# Macaca fascicularis LCP1 (Lymphocyte cytosolic protein 1) [A0A2K5TK33]

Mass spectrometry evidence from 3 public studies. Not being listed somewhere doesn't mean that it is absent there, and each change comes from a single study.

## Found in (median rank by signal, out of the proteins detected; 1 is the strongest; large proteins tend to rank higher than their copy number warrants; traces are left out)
* spinal cord: #450 of 5200 (1 study)
* sperm: #340 of 1500 (1 study)
* cerebral cortex: #2000 of 5300 (1 study)

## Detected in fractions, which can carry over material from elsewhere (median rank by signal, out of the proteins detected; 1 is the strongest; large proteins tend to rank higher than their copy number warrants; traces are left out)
* cerebral cortex, synaptosomes: #1500 of 7900 (1 study)